Title: CFAP263 – Cilia- and flagella-associated protein 263, Homo sapiens

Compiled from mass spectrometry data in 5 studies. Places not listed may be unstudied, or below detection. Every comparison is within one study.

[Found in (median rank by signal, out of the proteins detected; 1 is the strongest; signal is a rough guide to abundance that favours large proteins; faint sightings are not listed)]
* sperm [rank 950 of 3800 (4 studies, 39 to 1900)]
* nasal epithelium ALI culture [rank 2600 of 4300 (1 study)]
* nasal epithelium ALI culture (Homo sapiens with Severe acute respiratory syndrome coronavirus 2) [rank 2600 of 4300 (1 study)]